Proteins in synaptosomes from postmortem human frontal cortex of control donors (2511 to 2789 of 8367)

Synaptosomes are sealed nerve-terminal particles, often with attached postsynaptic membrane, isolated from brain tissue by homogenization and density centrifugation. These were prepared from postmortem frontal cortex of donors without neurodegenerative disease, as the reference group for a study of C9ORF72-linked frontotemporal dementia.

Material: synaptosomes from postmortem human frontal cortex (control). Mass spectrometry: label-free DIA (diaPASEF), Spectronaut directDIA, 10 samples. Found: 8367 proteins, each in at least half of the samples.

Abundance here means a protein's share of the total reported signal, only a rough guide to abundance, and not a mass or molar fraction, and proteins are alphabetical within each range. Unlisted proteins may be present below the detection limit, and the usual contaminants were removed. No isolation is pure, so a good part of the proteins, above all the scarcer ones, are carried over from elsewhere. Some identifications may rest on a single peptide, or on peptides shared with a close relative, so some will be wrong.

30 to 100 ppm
ABCB8	annotated in: mitochondrion
ABCE1	annotated in: cytoplasm and mitochondrion
ACBD7
ACO1	annotated in: cytoplasm and cytosol
ACOX1	annotated in: peroxisome
ACSS3	annotated in: mitochondrion
ADCY2	annotated in: membrane and cell membrane
ADCYAP1R1	annotated in: cell membrane
ADGRB3	annotated in: cell membrane
ADGRL3	annotated in: cell membrane and postsynaptic cell membrane
AGO1	annotated in: cytoplasm and p-body
ALDH18A1	annotated in: mitochondrion
ALDH1L2	annotated in: mitochondrion
ALYREF	annotated in: nucleus and cytoplasm
ANKRD29
AP3M1	annotated in: Golgi and cytoplasmic vesicle membrane
APBB1	annotated in: cell membrane and cytoplasm
ARFIP2	annotated in: Golgi
ARHGAP35	annotated in: cytoplasm and cytoskeleton
ARHGAP39	annotated in: nucleus
ARHGEF9	annotated in: cytoplasm and postsynaptic density
ASAP1	annotated in: cytoplasm and membrane
ATG4B	annotated in: cytoplasm and cytosol
ATP6V0C	annotated in: cytoplasmic vesicle and clathrin-coated vesicle membrane
ATP9A	annotated in: early endosome membrane and recycling endosome membrane
ATXN10	annotated in: cytoplasm and perinuclear region
ATXN2L	annotated in: membrane and cytoplasm
BPNT1
BUB3	annotated in: nucleus and chromosome
C1orf198	annotated in: cytoplasm
C1QA	annotated in: secreted and cell surface
CACNA2D2	annotated in: membrane
CASKIN2	annotated in: cytoplasm
CBR4	annotated in: mitochondrion
CCDC50	annotated in: cytoplasm
CCDC9
CDC42EP1	annotated in: endomembrane system and cytoplasm
CDC42EP4	annotated in: endomembrane system and cytoplasm
CDH4	annotated in: cell membrane
CKM	annotated in: cytoplasm
CLINT1	annotated in: cytoplasm and perinuclear region
CLPX	annotated in: mitochondrion
CNN3
COA5
COL18A1	annotated in: secreted and extracellular space
COPB1	annotated in: cytoplasm and Golgi
COPZ1	annotated in: cytoplasm and Golgi
COQ7	annotated in: mitochondrion and nucleus
COX6A1	annotated in: mitochondrion
CPSF2	annotated in: nucleus
CRTAC1	annotated in: secreted and extracellular space
CSK	annotated in: cytoplasm and cell membrane
CSPG5	annotated in: cell membrane and synaptic cell membrane
CTPS1	annotated in: cytoplasm and cytosol
CYB5B	annotated in: mitochondrion
CYB5R2
CZIB
DAAM1	annotated in: cytoplasm and cytoskeleton
DAZAP1	annotated in: cytoplasm and nucleus
DGKQ	annotated in: cytoplasm and cytosol
DHRS4	annotated in: peroxisome and nucleus
DIP2C
DMWD	annotated in: cytoplasm and nucleus
DNAJB11	annotated in: endoplasmic reticulum
DNAJC2	annotated in: nucleus and cytoplasm
DNAJC3	annotated in: endoplasmic reticulum
DNAJC8	annotated in: nucleus
EDC4	annotated in: cytoplasm and p-body
EIF2A
EIF3D	annotated in: cytoplasm
EIF3E	annotated in: cytoplasm and nucleus
EIF3G	annotated in: cytoplasm and nucleus
ELOC	annotated in: nucleus
EMC4	annotated in: endoplasmic reticulum
EML2	annotated in: cytoplasm and cytoskeleton
EPN2	annotated in: cytoplasm and cytoplasmic vesicle
ERI3
ETFRF1	annotated in: mitochondrion
EXOC4	annotated in: midbody and midbody ring
F3	annotated in: membrane and secreted
FADS2	annotated in: endoplasmic reticulum
FAM131B
FAM162B	annotated in: membrane
FAM171A2	annotated in: membrane
FAM241B	annotated in: membrane
FGF12	annotated in: nucleus
FMN2	annotated in: cytoplasm and cytoskeleton
FRMD4A	annotated in: cytoplasm and cytoskeleton
G3BP1	annotated in: cytoplasm and cytosol
GABRB3	annotated in: postsynaptic cell membrane and cell membrane
GALK1
GAPVD1	annotated in: membrane and endosome
GCA	annotated in: cytoplasm and cytoplasmic granule membrane
GDE1	annotated in: cell membrane and cytoplasmic vesicle membrane
GFUS
GJB6	annotated in: cell membrane and cell junction
GLRX5	annotated in: mitochondrion
GMPPB	annotated in: cytoplasm
GOLGA7	annotated in: Golgi
GPNMB	annotated in: cell membrane and melanosome membrane
GPT2
GSTZ1	annotated in: cytoplasm
HDGF	annotated in: nucleus and cytoplasm
HIBCH	annotated in: mitochondrion
HMGCLL1	annotated in: cytoplasm and cytosol
HRG	annotated in: secreted
IGHV3-72	annotated in: secreted and cell membrane
IGKV3D-11/IGKV3-11	annotated in: secreted and cell membrane
IGLON5	annotated in: secreted
ILK	annotated in: cell junction and focal adhesion
INPP5A	annotated in: cell membrane and cell projection
IRS2	annotated in: cytoplasm and cytosol
ISOC1
ITFG1	annotated in: secreted and membrane
ITGAV	annotated in: cell membrane and cell junction
KATNAL1	annotated in: cytoplasm and cytoskeleton
KATNB1	annotated in: cytoplasm and cytoskeleton
KDSR	annotated in: endoplasmic reticulum
KIAA1549L	annotated in: membrane
KIF3B	annotated in: cytoplasm and cytoskeleton
KPNA1	annotated in: cytoplasm and nucleus
KYAT1	annotated in: cytoplasm and cytosol
LAMP5	annotated in: cell membrane and cytoplasmic vesicle
LARP1B
LGALS8	annotated in: cytoplasmic vesicle and cytoplasm
LGALSL
LIMK1	annotated in: cytoplasm and nucleus
LRRC8A	annotated in: cell membrane and lysosome
LYPLA1	annotated in: cytoplasm and cell membrane
LYSMD1
MAIP1	annotated in: mitochondrion
MAP7	annotated in: cytoplasm and perinuclear region
MAP7D2	annotated in: cytoplasm and cytoskeleton
MAPK8IP3	annotated in: cytoplasm and Golgi
MICAL3	annotated in: cytoplasm and cell cortex
MIPEP	annotated in: mitochondrion
MIX23
MRPL23	annotated in: mitochondrion
MRPS25	annotated in: mitochondrion
MRPS5	annotated in: mitochondrion
MRPS9	annotated in: mitochondrion
MSRB2	annotated in: mitochondrion
MT-ND1	annotated in: mitochondrion
MTMR2	annotated in: cytoplasm and early endosome membrane
MYO6	annotated in: Golgi and nucleus
MYOF	annotated in: cell membrane and nucleus
NAA15	annotated in: cytoplasm and nucleus
NACAD	annotated in: cytoplasm and nucleus
NAP1L5	annotated in: nucleus
NAPEPLD	annotated in: Golgi and early endosome membrane
NDUFAF3	annotated in: nucleus and mitochondrion
NDUFAF6	annotated in: mitochondrion and cytoplasm
NEDD4L	annotated in: cytoplasm and Golgi
NEK10
NEK7	annotated in: nucleus and cytoplasm
NELL2	annotated in: secreted
NEO1	annotated in: cell membrane
NF1	annotated in: nucleus and nucleolus
NLGN3	annotated in: cell membrane and synapse
NLN	annotated in: mitochondrion and cytoplasm
NME7	annotated in: cytoplasm and cytoskeleton
NQO2	annotated in: cytoplasm
NRAS	annotated in: cell membrane and Golgi
NRBP1	annotated in: cytoplasm and cell cortex
NRBP2	annotated in: cytoplasm
NSMF	annotated in: nucleus and cytoplasm
NUBPL	annotated in: mitochondrion
PAIP1	annotated in: cytoplasm
PANK4	annotated in: cytoplasm
PCBD2
PCDH9	annotated in: cell membrane
PDCD5
PDE1C	annotated in: lysosome
PDF	annotated in: mitochondrion
PDK1	annotated in: mitochondrion
PDLIM5	annotated in: postsynaptic density and presynapse
PEX14	annotated in: peroxisome
PHAF1	annotated in: cytoplasm and preautophagosomal structure
PICALM	annotated in: cell membrane and membrane
PITPNC1	annotated in: cytoplasm
PLSCR4	annotated in: cell membrane and nucleus
PLXNB1	annotated in: cell membrane and secreted
PNPLA6	annotated in: endoplasmic reticulum
PNPO
PPA2	annotated in: mitochondrion
PPAT
PPM1F
PPOX	annotated in: mitochondrion
PPP1R11
PPP2R2D	annotated in: cytoplasm
PRCP	annotated in: lysosome
PRKAG1
PSMD5
PTBP2	annotated in: nucleus
PTGFRN	annotated in: endoplasmic reticulum and Golgi
PTP4A2	annotated in: cell membrane and early endosome
PTPN5	annotated in: endoplasmic reticulum
PTPRE	annotated in: cell membrane and cytoplasm
PTPRN	annotated in: membrane and cytoplasmic vesicle
PTPRS	annotated in: cell membrane and cell projection
QARS1	annotated in: cytoplasm and cytosol
RAB11FIP2	annotated in: cell projection and phagocytic cup
RAB12	annotated in: recycling endosome membrane and lysosome
RAB27A	annotated in: membrane and melanosome
RAB8A	annotated in: cell membrane and Golgi
RAB9A	annotated in: cell membrane and endoplasmic reticulum
RABL3
RABL6	annotated in: cytoplasm and nucleus
RALB	annotated in: cell membrane and midbody
RALGAPA1	annotated in: cytoplasm and nucleus
RANBP6	annotated in: cytoplasm and nucleus
RASGRF2	annotated in: cytoplasm and cell membrane
RBP1	annotated in: cytoplasm and lipid droplet
RIPK2	annotated in: cytoplasm and cell membrane
RNF214
ROMO1	annotated in: mitochondrion
RPTOR	annotated in: lysosome and cytoplasm
S100A9	annotated in: secreted and cytoplasm
SCAMP4	annotated in: membrane
SCN3B	annotated in: cell membrane
SEL1L	annotated in: endoplasmic reticulum
SEZ6L2	annotated in: cell membrane and endoplasmic reticulum
SIK3	annotated in: cytoplasm
SKIC8	annotated in: nucleus and cytoplasm
SLC15A2	annotated in: apical cell membrane and cytoplasmic vesicle
SLC22A23	annotated in: membrane
SLC30A1	annotated in: cell membrane and basolateral cell membrane
SLC39A6	annotated in: cell membrane and cell projection
SLC39A7	annotated in: endoplasmic reticulum and Golgi
SLC6A7	annotated in: synaptic cell membrane
SLC7A14	annotated in: lysosome
SMIM13	annotated in: membrane
SNRPA	annotated in: nucleus
SNX4	annotated in: early endosome membrane
SPOCK2	annotated in: secreted and extracellular space
SPR	annotated in: cytoplasm
SSR3	annotated in: endoplasmic reticulum
STK11	annotated in: nucleus and cytoplasm
STRIP1	annotated in: cytoplasm
SURF4	annotated in: endoplasmic reticulum and Golgi
SYT5	annotated in: cytoplasmic vesicle and secretory vesicle
TAOK2	annotated in: cytoplasmic vesicle membrane and cytoplasm
TBC1D22A
TFRC	annotated in: cell membrane and melanosome
TIMM29	annotated in: mitochondrion
TM9SF2	annotated in: endosome membrane and Golgi
TM9SF4	annotated in: membrane and Golgi
TMED4	annotated in: endoplasmic reticulum
TMED7	annotated in: endoplasmic reticulum and Golgi
TMED8
TMEM192	annotated in: lysosome and late endosome
TMEM256	annotated in: membrane
TMEM50B	annotated in: endoplasmic reticulum and Golgi
TMEM9B	annotated in: lysosome and early endosome membrane
TMLHE	annotated in: mitochondrion
TMUB1	annotated in: membrane and postsynaptic cell membrane
TNPO3	annotated in: nucleus and cytoplasm
TNS2	annotated in: cell junction and focal adhesion
TNS3	annotated in: cell junction and focal adhesion
TRIM25	annotated in: cytoplasm and stress granule
TRIO	annotated in: cytoplasm and cell projection
TSNAX	annotated in: cytoplasm and perinuclear region
TSPAN3	annotated in: membrane
TTLL12	annotated in: cytoplasm and midbody
TUT7	annotated in: cytoplasm
TYK2
UBA5	annotated in: cytoplasm and nucleus
UBE2Z	annotated in: cytoplasm and nucleus
UBXN1	annotated in: cytoplasm
UFL1	annotated in: endoplasmic reticulum and cytoplasm
USP31
USP9X	annotated in: cytoplasm and cytosol
VKORC1L1	annotated in: endoplasmic reticulum
VPS50	annotated in: recycling endosome and membrane
VPS53	annotated in: Golgi and endosome membrane
WDR45	annotated in: preautophagosomal structure and cytoplasm
WDR77	annotated in: nucleus and cytoplasm
WWP2	annotated in: nucleus
XKR4	annotated in: cell membrane